SPAC19G12.04 (Ureidoglycolate lyase) in Schizosaccharomyces pombe

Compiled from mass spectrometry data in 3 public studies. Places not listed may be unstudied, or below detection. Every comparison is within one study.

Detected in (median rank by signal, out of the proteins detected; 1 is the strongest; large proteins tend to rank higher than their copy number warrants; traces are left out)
• cultured cells | #1100 of 2300 (1 study)

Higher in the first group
• phosphate-free medium for 4 h vs before starvation [Schizosaccharomyces pombe whole-cell lysates]: 1.7×
• phosphate-free medium for 8 h vs before starvation [Schizosaccharomyces pombe whole-cell lysates]: 4.7×
• phosphate-free medium for 12 h vs before starvation [Schizosaccharomyces pombe whole-cell lysates]: 5.6×
• phosphate-free medium for 24 h vs before starvation [Schizosaccharomyces pombe whole-cell lysates]: 6.1×

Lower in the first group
• phosphate starvation for 12 h vs phosphate-replete medium [culture medium of Schizosaccharomyces pombe cells grown in defined synthetic medium for 12 h]: 1.5× (n=3)